# alh-7 Aldedh domain-containing protein, Caenorhabditis elegans

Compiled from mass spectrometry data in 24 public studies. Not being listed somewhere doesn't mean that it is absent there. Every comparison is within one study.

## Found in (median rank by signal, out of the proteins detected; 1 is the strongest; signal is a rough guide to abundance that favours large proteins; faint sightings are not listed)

• dauer larva [rank 510 of 3100 (1 study)]
• young adult [rank 1000 of 5200 (2 studies, 650 to 1400)]
• whole animal [rank 1000 of 4700 (4 studies, 800 to 1300)]
• whole organism [rank 1100 of 4100 (6 studies, 960 to 1400)]
• larva [rank 1000 of 3300 (1 study)]
• whole body [rank 1400 of 5100 (5 studies, 600 to 1500)]
• intestine [rank 1000 of 2100 (1 study)]
• whole worm [rank 840 of 1400 (1 study)]
• L4 larva [rank 1000 of 1700 (1 study)]
• adult worm [rank 1400 of 2100 (1 study)]

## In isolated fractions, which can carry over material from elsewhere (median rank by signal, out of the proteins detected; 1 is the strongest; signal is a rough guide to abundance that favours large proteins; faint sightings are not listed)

• whole-animal lysate, insoluble fraction [rank 230 of 2700 (1 study)]
• whole-animal lysate, soluble fraction [rank 540 of 4000 (1 study)]
• whole animal, insoluble fraction [rank 840 of 3900 (1 study)]

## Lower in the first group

• L3 larvae (exiting dauer) vs dauer larvae [whole daf-2(e1370) mutant Caenorhabditis elegans larvae]: 3.7x (n=3)
• added Sip1 vs no added chaperone [soluble fraction of lysate from non-synchronized hsp-17 deletion Caenorhabditis elegans heated at 37 °C]: 1.6x (n=4)

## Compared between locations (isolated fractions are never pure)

• gonad vs intestine, single-worm tissue [Caenorhabditis elegans]: 9.9x lower (n=6)
• gonad vs intestine, tissue pooled from five worms [Caenorhabditis elegans]: 9.4x lower (n=4)
• gonad vs intestine [Caenorhabditis elegans]: 11x lower (n=3)